# Cullin 4A (CUL4A), Bos taurus

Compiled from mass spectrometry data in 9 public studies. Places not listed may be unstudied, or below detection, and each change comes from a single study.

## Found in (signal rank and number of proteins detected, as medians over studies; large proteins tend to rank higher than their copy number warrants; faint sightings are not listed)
• submandibular gland [#1200 of 3100 (1 study)]
• rumen epithelium [#1300 of 3000 (1 study)]
• myoblasts [#2100 of 4800 (1 study)]
• kidney [#2300 of 5200 (1 study)]
• granulosa cells [#2100 of 4100 (1 study)]
• anterior pituitary [#2200 of 3800 (1 study)]
• arcuate nucleus [#2400 of 4300 (1 study)]
• testis [#2400 of 4400 (1 study)]

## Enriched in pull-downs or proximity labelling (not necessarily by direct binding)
• anti-alpha4s pull-down vs OX8 control antibody pull-down [immunoprecipitates from bovine testis]: 5.8x (n=4)